N2,N5-Diacetylornithine

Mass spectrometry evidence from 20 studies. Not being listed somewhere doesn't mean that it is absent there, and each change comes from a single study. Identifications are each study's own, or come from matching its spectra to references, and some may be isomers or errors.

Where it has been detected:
* blood plasma (Homo sapiens) | 9 studies
* blood serum (Mus musculus) | 3 studies
* blood plasma (Mus musculus) | 3 studies
* feces (Homo sapiens) | 2 studies
* urine (Homo sapiens) | 2 studies
* blood serum (Homo sapiens) | 1 study
* blood serum (Homo sapiens with Plasmodium falciparum) | 1 study
* liver (Homo sapiens) | 1 study
* blood plasma (Mus musculus with Plasmodium chabaudi) | 1 study
* blood plasma (Rattus norvegicus) | 1 study
* feces (microbial community with Homo sapiens) | 1 study

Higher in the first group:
* db/db diabetic vs db/m control, both at night (ZT17) [EDTA blood plasma of 10-month-old male db/db mice vs EDTA blood plasma of 10-month-old male db/m mice]: 1.8-fold (n=3)
* 4-day vegetarian diet vs habitual omnivorous diet [urine of healthy omnivorous adult women]: 1.6-fold (n=35)

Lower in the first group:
* ozone vs air exposure, both on normal drinking water [serum of adult male C57BL/6J mice]: 1.6-fold (n=8)
* offspring high-fat diet vs control diet, mothers on control diet [serum of adult male C57BL/6J mice]: 2.3-fold (n=7)